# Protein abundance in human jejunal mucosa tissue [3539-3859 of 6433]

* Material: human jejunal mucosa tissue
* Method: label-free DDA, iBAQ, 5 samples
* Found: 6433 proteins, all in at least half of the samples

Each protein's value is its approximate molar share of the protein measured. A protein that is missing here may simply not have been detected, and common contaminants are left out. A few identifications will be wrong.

3539. LPIN2 (Phosphatidate phosphatase LPIN2): 10 ppm
3540. MCM5 (DNA replication licensing factor MCM5): 10 ppm
3541. NUP37 (Nucleoporin Nup37): 10 ppm
3542. CDKN2AIP (CDKN2A-interacting protein): 10 ppm
3543. COMMD5 (COMM domain-containing protein 5): 10 ppm, detected in 3 of 5
3544. ATP6V1D (V-type proton ATPase subunit D): 10 ppm
3545. SEPTIN10 (Septin-10): 10 ppm
3546. STK17B (Serine/threonine-protein kinase 17B): 10 ppm
3547. NUP205 (Nuclear pore complex protein Nup205): 10 ppm
3548. BTN3A3 (Butyrophilin subfamily 3 member A3): 10 ppm, detected in 4 of 5
3549. SCARB1 (Scavenger receptor class B member 1): 10 ppm
3550. LSP1 (Lymphocyte-specific protein 1): 10 ppm
3551. SLC35B2 (Adenosine 3'-phospho 5'-phosphosulfate transporter 1): 10 ppm, detected in 4 of 5
3552. CRYBG1 (Beta/gamma crystallin domain-containing protein 1): 10 ppm
3553. ERMP1 (Endoplasmic reticulum metallopeptidase 1): 10 ppm
3554. RASA2 (Ras GTPase-activating protein 2): 10 ppm
3555. IRF6 (Interferon regulatory factor 6): 10 ppm
3556. GRK2 (Beta-adrenergic receptor kinase 1): 10 ppm
3557. ARHGAP18 (Rho GTPase-activating protein 18): 10 ppm
3558. DBN1 (Drebrin): 9.9 ppm
3559. RUFY1 (RUN and FYVE domain-containing protein 1): 9.9 ppm
3560. PAPSS1 (Bifunctional 3'-phosphoadenosine 5'-phosphosulfate synthase 1): 9.9 ppm
3561. SNCG (Gamma-synuclein): 9.9 ppm, detected in 4 of 5
3562. CPSF3 (Cleavage and polyadenylation specificity factor subunit 3): 9.9 ppm
3563. SERPIND1 (Heparin cofactor 2): 9.9 ppm
3564. Ap3s1 (AP-3 complex subunit sigma-1): 9.9 ppm
3565. MRPL27 (Large ribosomal subunit protein bL27m): 9.9 ppm, detected in 4 of 5
3566. KDM1A (Lysine-specific histone demethylase 1A): 9.9 ppm
3567. PEX19 (Peroxisomal biogenesis factor 19): 9.9 ppm
3568. MTHFS (5-formyltetrahydrofolate cyclo-ligase): 9.9 ppm
3569. DPH2 (2-(3-amino-3-carboxypropyl)histidine synthase subunit 2): 9.9 ppm, detected in 4 of 5
3570. DNAJB2 (DnaJ homolog subfamily B member 2): 9.9 ppm
3571. C17orf75 (Protein Njmu-R1): 9.8 ppm
3572. CPSF2 (Cleavage and polyadenylation specificity factor subunit 2): 9.8 ppm
3573. RELCH (RAB11-binding protein RELCH): 9.8 ppm
3574. CLPTM1L (Lipid scramblase CLPTM1L): 9.8 ppm
3575. SEPTIN8 (Septin-8): 9.8 ppm
3576. PTPN23 (Tyrosine-protein phosphatase non-receptor type 23): 9.8 ppm
3577. VAMP5 (Vesicle-associated membrane protein 5): 9.8 ppm, detected in 4 of 5
3578. GOLPH3 (Golgi phosphoprotein 3): 9.8 ppm
3579. CD55 (Complement decay-accelerating factor): 9.8 ppm
3580. ZFYVE19 (Abscission/NoCut checkpoint regulator): 9.8 ppm
3581. PYCR2 (Pyrroline-5-carboxylate reductase 2): 9.8 ppm
3582. TMEM30A (Cell cycle control protein 50A): 9.8 ppm, detected in 3 of 5
3583. GIMD1 (GTPase IMAP family member GIMD1): 9.8 ppm, detected in 4 of 5
3584. PIGO (GPI ethanolamine phosphate transferase 3, catalytic subunit): 9.8 ppm
3585. USP39 (Ubiquitin carboxyl-terminal hydrolase 39): 9.8 ppm
3586. UCK2 (Uridine-cytidine kinase 2): 9.8 ppm
3587. ATXN3 (Ataxin-3): 9.7 ppm, detected in 4 of 5
3588. CYP4F11 (Cytochrome P450 4F11): 9.7 ppm
3589. TCIRG1 (V-type proton ATPase 116 kDa subunit a 3): 9.7 ppm, detected in 4 of 5
3590. HLA-E (HLA class I histocompatibility antigen, alpha chain E): 9.7 ppm, detected in 4 of 5
3591. TRAF4 (TNF receptor-associated factor 4): 9.7 ppm
3592. FDFT1 (Squalene synthase): 9.7 ppm
3593. UBE3A (Ubiquitin-protein ligase E3A): 9.7 ppm
3594. PTDSS1 (Phosphatidylserine synthase 1): 9.7 ppm, detected in 4 of 5
3595. SFXN5 (Sideroflexin-5): 9.7 ppm
3596. SLC1A1 (Excitatory amino acid transporter 3): 9.7 ppm, detected in 4 of 5
3597. SLC25A12 (Electrogenic aspartate/glutamate antiporter SLC25A12, mitochondrial): 9.7 ppm
3598. LY75 (Lymphocyte antigen 75): 9.6 ppm
3599. PFDN1 (Prefoldin subunit 1): 9.6 ppm, detected in 4 of 5
3600. Cdk5 (Cyclin-dependent kinase 5): 9.6 ppm
3601. EPHB4 (Ephrin type-B receptor 4): 9.6 ppm, detected in 4 of 5
3602. STK26 (Serine/threonine-protein kinase 26): 9.6 ppm
3603. FECH (Ferrochelatase, mitochondrial): 9.5 ppm
3604. COG4 (Conserved oligomeric Golgi complex subunit 4): 9.5 ppm
3605. MOB2 (MOB kinase activator 2): 9.5 ppm, detected in 4 of 5
3606. PTGIS (Prostacyclin synthase): 9.5 ppm, detected in 4 of 5
3607. CDK7 (Cyclin-dependent kinase 7): 9.5 ppm, detected in 4 of 5
3608. COG6 (Conserved oligomeric Golgi complex subunit 6): 9.5 ppm
3609. ACIN1 (Apoptotic chromatin condensation inducer in the nucleus): 9.5 ppm
3610. ICAM1 (Intercellular adhesion molecule 1): 9.5 ppm, detected in 4 of 5
3611. GFER (FAD-linked sulfhydryl oxidase ALR): 9.5 ppm, detected in 4 of 5
3612. IFT27 (Intraflagellar transport protein 27 homolog): 9.5 ppm, detected in 4 of 5
3613. CLN3 (Battenin): 9.5 ppm, detected in 3 of 5
3614. AGAP1 (Arf-GAP with GTPase, ANK repeat and PH domain-containing protein 1): 9.5 ppm
3615. PRPF38A (Pre-mRNA-splicing factor 38A): 9.5 ppm
3616. KTI12 (Protein KTI12 homolog): 9.5 ppm, detected in 4 of 5
3617. LETMD1 (LETM1 domain-containing protein 1): 9.5 ppm, detected in 4 of 5
3618. SLC27A1 (Long-chain fatty acid transport protein 1): 9.5 ppm, detected in 4 of 5
3619. MRPS12 (Small ribosomal subunit protein uS12m): 9.5 ppm, detected in 4 of 5
3620. GGA1 (ADP-ribosylation factor-binding protein GGA1): 9.5 ppm
3621. WASHC4 (WASH complex subunit 4): 9.5 ppm
3622. GNAO1 (Guanine nucleotide-binding protein G(o) subunit alpha): 9.4 ppm
3623. DMAC2 (Distal membrane-arm assembly complex protein 2): 9.4 ppm
3624. Hdac3 (Histone deacetylase 3): 9.4 ppm, detected in 3 of 5
3625. AP5S1 (AP-5 complex subunit sigma-1): 9.4 ppm, detected in 4 of 5
3626. DAPK3 (Death-associated protein kinase 3): 9.4 ppm
3627. STAG2 (Cohesin subunit SA-2): 9.4 ppm
3628. ELF1 (ETS-related transcription factor Elf-1): 9.4 ppm, detected in 4 of 5
3629. RAB17 (Ras-related protein Rab-17): 9.4 ppm
3630. Nfya (Nuclear transcription factor Y subunit alpha): 9.4 ppm
3631. BTNL8 (Butyrophilin-like protein 8): 9.4 ppm
3632. PLEKHA6 (Pleckstrin homology domain-containing family A member 6): 9.4 ppm
3633. PPP6R2 (Serine/threonine-protein phosphatase 6 regulatory subunit 2): 9.3 ppm, detected in 4 of 5
3634. SAP30BP (SAP30-binding protein): 9.3 ppm
3635. NCBP2 (Nuclear cap-binding protein subunit 2): 9.3 ppm, detected in 3 of 5
3636. CDK6 (Cyclin-dependent kinase 6): 9.3 ppm, detected in 4 of 5
3637. CHERP (Calcium homeostasis endoplasmic reticulum protein): 9.3 ppm
3638. DGLUCY (D-glutamate cyclase, mitochondrial): 9.3 ppm
3639. ARHGAP32 (Rho GTPase-activating protein 32): 9.3 ppm
3640. LMOD1 (Leiomodin-1): 9.3 ppm
3641. SCO2 (Protein SCO2 homolog, mitochondrial): 9.3 ppm, detected in 4 of 5
3642. PRUNE1 (Exopolyphosphatase PRUNE1): 9.3 ppm
3643. EIF4E3 (Eukaryotic translation initiation factor 4E type 3): 9.3 ppm, detected in 4 of 5
3644. ZFR (Zinc finger RNA-binding protein): 9.3 ppm
3645. HSPA14 (Heat shock 70 kDa protein 14): 9.3 ppm
3646. TMEM68 (DGAT1/2-independent enzyme synthesizing storage lipids): 9.3 ppm, detected in 4 of 5
3647. COMMD10 (COMM domain-containing protein 10): 9.3 ppm
3648. STBD1 (Starch-binding domain-containing protein 1): 9.3 ppm
3649. IFIT1 (Antiviral innate immune response effector IFIT1): 9.2 ppm
3650. ANK3 (Ankyrin-3): 9.2 ppm
3651. AK6 (Adenylate kinase isoenzyme 6): 9.2 ppm, detected in 4 of 5
3652. RIPK1 (Receptor-interacting serine/threonine-protein kinase 1): 9.2 ppm
3653. SKIC3 (Superkiller complex protein 3): 9.2 ppm
3654. Ube2g1 (Ubiquitin-conjugating enzyme E2 G1): 9.2 ppm
3655. TAF9/TAF9B (Transcription initiation factor TFIID subunit 9): 9.2 ppm, detected in 4 of 5
3656. AHCYL2 (Adenosylhomocysteinase 3): 9.2 ppm
3657. CMC2 (COX assembly mitochondrial protein 2 homolog): 9.2 ppm, detected in 4 of 5
3658. HDGFL2 (Hepatoma-derived growth factor-related protein 2): 9.2 ppm
3659. GALNT2 (Polypeptide N-acetylgalactosaminyltransferase 2): 9.2 ppm
3660. NMRK1 (Nicotinamide riboside kinase 1): 9.2 ppm
3661. SP100 (Nuclear autoantigen Sp-100): 9.2 ppm
3662. SUPT5H (Transcription elongation factor SPT5): 9.2 ppm
3663. RBM25 (RNA-binding protein 25): 9.2 ppm
3664. TSPAN14 (Tetraspanin-14): 9.2 ppm
3665. SNX27 (Sorting nexin-27): 9.1 ppm
3666. BNIP1 (Vesicle transport protein SEC20): 9.1 ppm, detected in 4 of 5
3667. MOB3B (MOB kinase activator 3B): 9.1 ppm
3668. SAFB2 (Scaffold attachment factor B2): 9.1 ppm
3669. SSU72 (RNA polymerase II subunit A C-terminal domain phosphatase SSU72): 9.1 ppm, detected in 4 of 5
3670. ENTPD7 (Ectonucleoside triphosphate diphosphohydrolase 7): 9.1 ppm
3671. ENOSF1 (Mitochondrial enolase superfamily member 1): 9.1 ppm
3672. ZNF326 (DBIRD complex subunit ZNF326): 9.1 ppm
3673. COG3 (Conserved oligomeric Golgi complex subunit 3): 9.1 ppm
3674. ALDH3B1 (Aldehyde dehydrogenase family 3 member B1): 9 ppm, detected in 4 of 5
3675. BLOC1S2 (Biogenesis of lysosome-related organelles complex 1 subunit 2): 9 ppm
3676. SYNPO2 (Synaptopodin-2): 9 ppm, detected in 4 of 5
3677. ACAD10 (Acyl-CoA dehydrogenase family member 10): 9 ppm
3678. MAP1LC3B/MAP1LC3B2/MAP1LC3A (Microtubule-associated protein 1 light chain 3 beta): 9 ppm, detected in 3 of 5
3679. SUOX (Sulfite oxidase, mitochondrial): 9 ppm
3680. CIAO3 (Cytosolic iron-sulfur assembly component 3): 9 ppm
3681. SFXN2 (Sideroflexin-2): 9 ppm, detected in 4 of 5
3682. SQSTM1 (Sequestosome-1): 9 ppm
3683. CD48 (CD48 antigen): 9 ppm, detected in 4 of 5
3684. TAF10 (Transcription initiation factor TFIID subunit 10): 9 ppm, detected in 4 of 5
3685. Ormdl3 (ORM1-like protein 3): 9 ppm, detected in 3 of 5
3686. Q6ZSR9 (Uncharacterized protein FLJ45252): 9 ppm, detected in 4 of 5
3687. BLMH (Bleomycin hydrolase): 9 ppm
3688. RGS10 (Regulator of G-protein signaling 10): 8.9 ppm
3689. COMMD2 (COMM domain-containing protein 2): 8.9 ppm, detected in 4 of 5
3690. DNAJC13 (DnaJ homolog subfamily C member 13): 8.9 ppm
3691. DENND4C (DENN domain-containing protein 4C): 8.9 ppm
3692. ARL2BP (ADP-ribosylation factor-like protein 2-binding protein): 8.9 ppm
3693. TMEM87B (Transmembrane protein 87B): 8.9 ppm, detected in 4 of 5
3694. RAP2C (Ras-related protein Rap-2c): 8.9 ppm, detected in 4 of 5
3695. MAX (Protein max): 8.9 ppm, detected in 4 of 5
3696. BAIAP2L1 (BAR/IMD domain-containing adapter protein 2-like 1): 8.9 ppm
3697. TBC1D23 (TBC1 domain family member 23): 8.9 ppm
3698. POLD2 (DNA polymerase delta subunit 2): 8.9 ppm
3699. CD2BP2 (CD2 antigen cytoplasmic tail-binding protein 2): 8.9 ppm, detected in 4 of 5
3700. STAM (Signal transducing adapter molecule 1): 8.9 ppm
3701. RNF213 (E3 ubiquitin-protein ligase RNF213): 8.8 ppm
3702. CUL4A (Cullin-4A): 8.8 ppm
3703. NIBAN1 (Protein Niban 1): 8.8 ppm
3704. DTD1 (D-aminoacyl-tRNA deacylase 1): 8.8 ppm
3705. HMBS (Porphobilinogen deaminase): 8.8 ppm
3706. MROH1 (Maestro heat-like repeat-containing protein family member 1): 8.8 ppm
3707. RHOT1 (Mitochondrial Rho GTPase 1): 8.8 ppm
3708. FOXRED1 (FAD-dependent oxidoreductase domain-containing protein 1): 8.8 ppm
3709. RNF181 (E3 ubiquitin-protein ligase RNF181): 8.8 ppm, detected in 4 of 5
3710. LPCAT1 (Lysophosphatidylcholine acyltransferase 1): 8.8 ppm
3711. SMARCA5 (SWI/SNF-related matrix-associated actin-dependent regulator of chromatin subfamily A member 5): 8.8 ppm
3712. FAM114A2 (Protein FAM114A2): 8.8 ppm
3713. TLCD1 (TLC domain-containing protein 1): 8.8 ppm, detected in 3 of 5
3714. MOCS2 (Molybdopterin synthase catalytic subunit): 8.8 ppm
3715. SLC39A7 (Zinc transporter SLC39A7): 8.8 ppm, detected in 4 of 5
3716. SLC1A5 (Neutral amino acid transporter B(0)): 8.7 ppm, detected in 4 of 5
3717. PHC3 (Polyhomeotic-like protein 3): 8.7 ppm, detected in 4 of 5
3718. SDC4 (Syndecan-4): 8.7 ppm, detected in 4 of 5
3719. Polr2b (DNA-directed RNA polymerase II subunit RPB2): 8.7 ppm
3720. NAA30 (N-alpha-acetyltransferase 30): 8.7 ppm, detected in 3 of 5
3721. SLC31A1 (High affinity copper uptake protein 1): 8.7 ppm, detected in 4 of 5
3722. MAPK9 (Mitogen-activated protein kinase 9): 8.7 ppm
3723. FIP1L1 (Pre-mRNA 3'-end-processing factor FIP1): 8.6 ppm
3724. DAB1 (Disabled homolog 1): 8.6 ppm
3725. ALG12 (Dol-P-Man:Man(7)GlcNAc(2)-PP-Dol alpha-1,6-mannosyltransferase): 8.6 ppm
3726. ZW10 (Centromere/kinetochore protein zw10 homolog): 8.6 ppm
3727. PDIA5 (Protein disulfide-isomerase A5): 8.6 ppm
3728. CCDC32 (Coiled-coil domain-containing protein 32): 8.6 ppm
3729. PTPN11 (Tyrosine-protein phosphatase non-receptor type 11): 8.6 ppm
3730. Cyfip2 (Cytoplasmic FMR1-interacting protein 2): 8.5 ppm
3731. PSEN1 (Presenilin-1): 8.5 ppm, detected in 4 of 5
3732. COQ3 (Ubiquinone biosynthesis O-methyltransferase, mitochondrial): 8.5 ppm
3733. NUDT18 (8-oxo-dGDP phosphatase NUDT18): 8.5 ppm
3734. IL16 (Pro-interleukin-16): 8.5 ppm
3735. RWDD4 (RWD domain-containing protein 4): 8.5 ppm, detected in 3 of 5
3736. ROCK2 (Rho-associated protein kinase 2): 8.5 ppm
3737. SETD3 (Actin-histidine N-methyltransferase): 8.5 ppm
3738. AGO1 (Protein argonaute-1): 8.5 ppm
3739. LRPAP1 (Alpha-2-macroglobulin receptor-associated protein): 8.5 ppm
3740. IRF2BP1 (Interferon regulatory factor 2-binding protein 1): 8.4 ppm, detected in 4 of 5
3741. PITRM1 (Presequence protease, mitochondrial): 8.4 ppm
3742. TAB1 (TGF-beta-activated kinase 1 and MAP3K7-binding protein 1): 8.4 ppm
3743. SLK (STE20-like serine/threonine-protein kinase): 8.4 ppm
3744. SUN1 (SUN domain-containing protein 1): 8.4 ppm
3745. TM6SF2 (Transmembrane 6 superfamily member 2): 8.4 ppm, detected in 4 of 5
3746. MRPL47 (Large ribosomal subunit protein uL29m): 8.4 ppm
3747. SERPINA6 (Corticosteroid-binding globulin): 8.4 ppm, detected in 4 of 5
3748. CWC15 (Spliceosome-associated protein CWC15 homolog): 8.4 ppm, detected in 4 of 5
3749. RABGGTB (Geranylgeranyl transferase type-2 subunit beta): 8.3 ppm
3750. RASSF5 (Ras association domain-containing protein 5): 8.3 ppm
3751. TPRG1L (Tumor protein p63-regulated gene 1-like protein): 8.3 ppm
3752. Cnot11 (CCR4-NOT transcription complex subunit 11): 8.3 ppm
3753. ESRP1 (Epithelial splicing regulatory protein 1): 8.3 ppm
3754. MARK2 (Serine/threonine-protein kinase MARK2): 8.3 ppm
3755. AFM (Afamin): 8.3 ppm
3756. NDFIP1 (NEDD4 family-interacting protein 1): 8.3 ppm, detected in 4 of 5
3757. ATG9A (Autophagy-related protein 9A): 8.3 ppm
3758. NUP88 (Nuclear pore complex protein Nup88): 8.3 ppm
3759. SIRT3 (NAD-dependent protein deacetylase sirtuin-3, mitochondrial): 8.2 ppm, detected in 4 of 5
3760. TMEM102 (Transmembrane protein 102): 8.2 ppm, detected in 4 of 5
3761. KIAA0319L (Dyslexia-associated protein KIAA0319-like protein): 8.2 ppm
3762. NPNT (Nephronectin): 8.2 ppm
3763. YBX2 (Y-box-binding protein 2): 8.2 ppm
3764. Stx3 (Syntaxin-3): 8.2 ppm
3765. MIA2 (Melanoma inhibitory activity protein 2): 8.2 ppm
3766. ARHGAP4 (Rho GTPase-activating protein 4): 8.2 ppm, detected in 4 of 5
3767. TUBG1/TUBG2 (Tubulin gamma-1 chain): 8.2 ppm
3768. NXF1 (Nuclear RNA export factor 1): 8.2 ppm
3769. BABAM1 (BRISC and BRCA1-A complex member 1): 8.1 ppm
3770. NUP160 (Nuclear pore complex protein Nup160): 8.1 ppm
3771. GLTP (Glycolipid transfer protein): 8.1 ppm
3772. GUCA2A (Guanylin): 8.1 ppm, detected in 3 of 5
3773. PTPMT1 (Phosphatidylglycerophosphatase and protein-tyrosine phosphatase 1): 8.1 ppm, detected in 4 of 5
3774. ATP2A3 (Sarcoplasmic/endoplasmic reticulum calcium ATPase 3): 8.1 ppm
3775. SLC41A3 (Solute carrier family 41 member 3): 8.1 ppm
3776. PCDH1 (Protocadherin-1): 8.1 ppm
3777. CCDC124 (Coiled-coil domain-containing protein 124): 8.1 ppm, detected in 4 of 5
3778. PPP4R2 (Serine/threonine-protein phosphatase 4 regulatory subunit 2): 8.1 ppm
3779. CUL5 (Cullin-5): 8.1 ppm
3780. CYP2J2 (Cytochrome P450 2J2): 8.1 ppm, detected in 4 of 5
3781. CSTF2T (Cleavage stimulation factor subunit 2 tau variant): 8.1 ppm, detected in 4 of 5
3782. SPTLC1 (Serine palmitoyltransferase 1): 8.1 ppm
3783. PLA2G4A (Cytosolic phospholipase A2): 8.1 ppm
3784. ITGA5 (Integrin alpha-5): 8.1 ppm, detected in 4 of 5
3785. MLN (Promotilin): 8 ppm, detected in 3 of 5
3786. DPP9 (Dipeptidyl peptidase 9): 8 ppm
3787. STRN3 (Striatin-3): 8 ppm
3788. LMAN2L (VIP36-like protein): 8 ppm, detected in 4 of 5
3789. TERF2IP (Telomeric repeat-binding factor 2-interacting protein 1): 8 ppm
3790. COL15A1 (Collagen alpha-1(XV) chain): 8 ppm, detected in 4 of 5
3791. GALNT7 (N-acetylgalactosaminyltransferase 7): 8 ppm
3792. SYF2 (Pre-mRNA-splicing factor SYF2): 8 ppm
3793. CCDC9 (Coiled-coil domain-containing protein 9): 8 ppm
3794. SMAD4 (Mothers against decapentaplegic homolog 4): 8 ppm, detected in 4 of 5
3795. Nrf1 (Nuclear respiratory factor 1): 8 ppm, detected in 4 of 5
3796. PXDC1 (PX domain-containing protein 1): 8 ppm, detected in 4 of 5
3797. ELP3 (Elongator complex protein 3): 8 ppm
3798. Arih1 (E3 ubiquitin-protein ligase ARIH1): 7.9 ppm
3799. APOBR (Apolipoprotein B receptor): 7.9 ppm
3800. TOMM34 (Mitochondrial import receptor subunit TOM34): 7.9 ppm
3801. RIMOC1 (RAB7A-interacting MON1-CCZ1 complex subunit 1): 7.9 ppm
3802. NUDT15 (Nucleotide triphosphate diphosphatase NUDT15): 7.9 ppm
3803. BCL10 (B-cell lymphoma/leukemia 10): 7.9 ppm
3804. PM20D2 (Xaa-Arg dipeptidase): 7.9 ppm, detected in 4 of 5
3805. SLC5A9 (Sodium/glucose cotransporter 4): 7.9 ppm, detected in 3 of 5
3806. IFT20 (Intraflagellar transport protein 20 homolog): 7.8 ppm, detected in 4 of 5
3807. COMMD6 (COMM domain-containing protein 6): 7.8 ppm, detected in 4 of 5
3808. SLC35A2 (UDP-galactose translocator): 7.8 ppm, detected in 3 of 5
3809. EXOSC5 (Exosome complex component RRP46): 7.8 ppm, detected in 4 of 5
3810. GID8 (Glucose-induced degradation protein 8 homolog): 7.8 ppm
3811. BRCC3 (Lys-63-specific deubiquitinase BRCC36): 7.8 ppm
3812. TRIM26 (Tripartite motif-containing protein 26): 7.8 ppm
3813. MVB12A (Multivesicular body subunit 12A): 7.8 ppm
3814. Ube2e1 (Ubiquitin-conjugating enzyme E2 E1): 7.8 ppm
3815. JPT2 (Jupiter microtubule associated homolog 2): 7.8 ppm, detected in 3 of 5
3816. SLC23A1 (Solute carrier family 23 member 1): 7.8 ppm
3817. DCAF8 (DDB1- and CUL4-associated factor 8): 7.8 ppm, detected in 4 of 5
3818. ALG3 (Dol-P-Man:Man(5)GlcNAc(2)-PP-Dol alpha-1,3-mannosyltransferase): 7.8 ppm, detected in 4 of 5
3819. TMEM70 (Transmembrane protein 70, mitochondrial): 7.8 ppm
3820. SLC9A3 (Sodium/hydrogen exchanger 3): 7.7 ppm
3821. SMAP1 (Stromal membrane-associated protein 1): 7.7 ppm, detected in 4 of 5
3822. GNB4 (Guanine nucleotide-binding protein subunit beta-4): 7.7 ppm, detected in 4 of 5
3823. SLC44A1 (Choline transporter-like protein 1): 7.7 ppm, detected in 4 of 5
3824. STAT2 (Signal transducer and activator of transcription 2): 7.7 ppm
3825. NOSIP (Nitric oxide synthase-interacting protein): 7.7 ppm
3826. PATL1 (Protein PAT1 homolog 1): 7.7 ppm
3827. TNFAIP8 (Tumor necrosis factor alpha-induced protein 8): 7.7 ppm
3828. ATP6AP2 (Renin receptor): 7.7 ppm
3829. MTREX (Exosome RNA helicase MTR4): 7.7 ppm
3830. RBFOX2/RBFOX1/RBFOX3 (RNA binding protein fox-1 homolog 2): 7.7 ppm
3831. COG2 (Conserved oligomeric Golgi complex subunit 2): 7.7 ppm
3832. CD59 (CD59 glycoprotein): 7.7 ppm, detected in 4 of 5
3833. MVK (Mevalonate kinase): 7.7 ppm
3834. IK (Protein Red): 7.7 ppm
3835. MIPEP (Mitochondrial intermediate peptidase): 7.7 ppm
3836. NUP107 (Nuclear pore complex protein Nup107): 7.6 ppm
3837. Fntb (Protein farnesyltransferase subunit beta): 7.6 ppm, detected in 4 of 5
3838. GNPAT (Dihydroxyacetone phosphate acyltransferase): 7.6 ppm
3839. Romo1 (Reactive oxygen species modulator 1): 7.6 ppm, detected in 3 of 5
3840. GALNT4 (Polypeptide N-acetylgalactosaminyltransferase 4): 7.6 ppm
3841. JMJD7 (Bifunctional peptidase and (3S)-lysyl hydroxylase JMJD7): 7.6 ppm, detected in 4 of 5
3842. LBP (Lipopolysaccharide-binding protein): 7.6 ppm, detected in 4 of 5
3843. PIGK (GPI-anchor transamidase): 7.6 ppm, detected in 4 of 5
3844. NUP54 (Nucleoporin p54): 7.6 ppm
3845. SEC62 (Translocation protein SEC62): 7.6 ppm, detected in 4 of 5
3846. SCRN3 (Secernin-3): 7.6 ppm
3847. ZNF706 (Zinc finger protein 706): 7.6 ppm, detected in 3 of 5
3848. LRRC75A (Leucine-rich repeat-containing protein 75A): 7.6 ppm, detected in 4 of 5
3849. UBE2L6 (Ubiquitin/ISG15-conjugating enzyme E2 L6): 7.6 ppm, detected in 4 of 5
3850. CNOT7 (CCR4-NOT transcription complex subunit 7): 7.6 ppm, detected in 4 of 5
3851. ALDH3A1 (Aldehyde dehydrogenase, dimeric NADP-preferring): 7.6 ppm
3852. ARFRP1 (ADP-ribosylation factor-related protein 1): 7.6 ppm
3853. WDR37 (WD repeat-containing protein 37): 7.6 ppm, detected in 4 of 5
3854. NTS (Neurotensin/neuromedin N): 7.6 ppm, detected in 4 of 5
3855. GEMIN2 (Gem-associated protein 2): 7.6 ppm, detected in 4 of 5
3856. PSMG2 (Proteasome assembly chaperone 2): 7.5 ppm, detected in 4 of 5
3857. RANBP2 (E3 SUMO-protein ligase RanBP2): 7.5 ppm
3858. VPS16 (Vacuolar protein sorting-associated protein 16 homolog): 7.5 ppm
3859. PHYHIPL (Phytanoyl-CoA hydroxylase-interacting protein-like): 7.5 ppm